# Intracellular metabolite changes in human BT-474 breast cancer cells treated with TVB-2640 (denifanstat) for 24 h

TVB-2640 (denifanstat) is a selective, reversible inhibitor of fatty acid synthase (FASN), which condenses acetyl-CoA and malonyl-CoA into long-chain fatty acids. HER2-amplified BT-474 breast cancer cells were treated with 5 µM TVB-2640 or DMSO vehicle for 24 h. Cell extracts were analysed by targeted HILIC LC-MS/MS in positive ion mode.

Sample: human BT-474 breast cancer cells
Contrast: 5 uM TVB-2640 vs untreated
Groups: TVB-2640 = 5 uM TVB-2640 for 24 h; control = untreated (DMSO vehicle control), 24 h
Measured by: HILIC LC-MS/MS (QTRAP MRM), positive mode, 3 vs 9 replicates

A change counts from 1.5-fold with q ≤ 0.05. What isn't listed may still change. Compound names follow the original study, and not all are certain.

Of 38 compounds compared, 2 were higher and 4 lower in “TVB-2640” than in “control”.

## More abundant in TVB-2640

| metabolite | factor | q |
| --- | --- | --- |
| Malonyl-CoA | 34x | 2e-13 |
| Acetyl-CoA | 2.1x | 1e-05 |

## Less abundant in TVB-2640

| molecule | factor | q |
| --- | --- | --- |
| Myristoyl-CoA | 9.3x | 1e-07 |
| NADH | 2.2x | 0.0005 |
| CAR 18:2 | 1.8x | 0.0004 |
| Cyanocobalamin | 1.6x | 0.04 |

Malonyl-CoA, the FASN substrate, accumulates strongly and acetyl-CoA rises, while myristoyl-CoA, a product of fatty acid synthesis, falls. This is the pattern expected when FASN is blocked. The related inhibitor TVB-3166 produces much of the same change.